Copper homeostasis protein (nlpE), Acinetobacter baumannii

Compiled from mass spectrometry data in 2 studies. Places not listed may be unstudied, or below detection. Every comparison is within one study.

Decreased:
* whole-cell lysates of Acinetobacter baumannii AB5075 grown in LB; surA skp degP triple knockout vs wild type: 1.9× (n=3)

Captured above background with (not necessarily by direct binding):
* Acinetobacter baumannii ATCC 17978 cultures, streptavidin pull-downs after photoaffinity labelling; 1x MIC photoaffinity probe with UV vs DMSO control without probe: 2.4× (n=4)
* Acinetobacter baumannii ATCC 17978 cultures, streptavidin pull-downs after photoaffinity labelling; 1x MIC photoaffinity probe with UV vs the same probe without UV: 2.9× (n=4)